Title: CNN1, Calponin-1, Sus scrofa [Q08092]

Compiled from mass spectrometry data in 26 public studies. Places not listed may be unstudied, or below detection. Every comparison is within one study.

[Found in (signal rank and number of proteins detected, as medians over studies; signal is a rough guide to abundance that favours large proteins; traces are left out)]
  artery; rank 21 of 2100 (1 study)
  lung; rank 81 of 2800 (2 studies, 76 to 86)
  jejunum (Sus scrofa domesticus with Porcine epidemic diarrhea virus); rank 66 of 1300 (1 study)
  lung upper lobe; rank 110 of 2900 (1 study)
  lung lower lobe; rank 120 of 3200 (1 study)
  jejunum; rank 78 of 1300 (1 study)
  lung; rank 280 of 4200 (2 studies, 170 to 390)
  small intestine submucosa; rank 210 of 1300 (1 study)
  heart; rank 420 of 1400 (1 study)
  breast; rank 560 of 2200 (1 study)
  right ventricle; rank 1000 of 5000 (1 study)
  heart; rank 750 of 2400 (1 study)
  right atrium; rank 1100 of 5200 (1 study)
  left ventricle; rank 1100 of 5000 (1 study)
  left atrium; rank 1200 of 5200 (1 study)
  vocal fold; rank 660 of 1600 (1 study)
  fermented sausage (Sus scrofa with Lactococcus lactis); rank 780 of 1900 (1 study)
  endometrium; rank 1300 of 5100 (1 study)
  skeletal muscle; rank 940 of 2600 (2 studies, 940 to 950)
  glomerulus; rank 810 of 1400 (1 study)
  cerebral cortex; rank 1700 of 4600 (1 study)
  pancreas; rank 2500 of 6500 (2 studies, 2200 to 2800)
  longissimus dorsi muscle; rank 2400 of 5100 (1 study)
  heart left ventricle; rank 2100 of 3500 (1 study)
  distal colon; rank 2100 of 3200 (1 study)
  pituitary gland; rank 3500 of 6400 (1 study)
  liver; rank 3400 of 5600 (1 study)

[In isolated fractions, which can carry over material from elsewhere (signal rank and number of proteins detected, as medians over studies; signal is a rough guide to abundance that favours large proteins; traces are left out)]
  stomach, extracellular matrix; rank 7 of 560 (1 study)
  artery, decellularized extracellular matrix; rank 15 of 2400 (1 study)
  stomach, decellularized extracellular matrix; rank 8 of 310 (1 study)
  small intestine, decellularized extracellular matrix; rank 31 of 320 (1 study)
  small intestine, extracellular matrix; rank 77 of 700 (1 study)

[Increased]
  satellite cells isolated from skeletal muscle of 3-day-old pigs and expanded in culture | differentiated vs proliferating, DMD | 9.7-fold (n=4)